## Schizosaccharomyces pombe ufd1, Ubiquitin fusion degradation protein 1

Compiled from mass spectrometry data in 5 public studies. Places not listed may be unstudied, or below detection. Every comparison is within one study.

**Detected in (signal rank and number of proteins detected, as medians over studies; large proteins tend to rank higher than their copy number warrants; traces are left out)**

  cultured cells — no. 1400 of 3000 (2 studies, 1300 to 1500)

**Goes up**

  Schizosaccharomyces pombe whole-cell lysates; phosphate-free medium for 4 h vs before starvation: 1.4x
  Schizosaccharomyces pombe whole-cell lysates; phosphate-free medium for 8 h vs before starvation: 1.5x
  Schizosaccharomyces pombe whole-cell lysates; phosphate-free medium for 12 h vs before starvation: 1.5x
  Schizosaccharomyces pombe whole-cell lysates; phosphate-free medium for 24 h vs before starvation: 1.5x
  culture medium of Schizosaccharomyces pombe cells grown in defined synthetic medium for 12 h; phosphate starvation for 12 h vs phosphate-replete medium: 1.9x (n=3)

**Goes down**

  fission yeast p41-nmt1:slp1 cells grown in EMM; thiamine (6 h, slp1 repression) vs 0 h: 1.6x (n=4)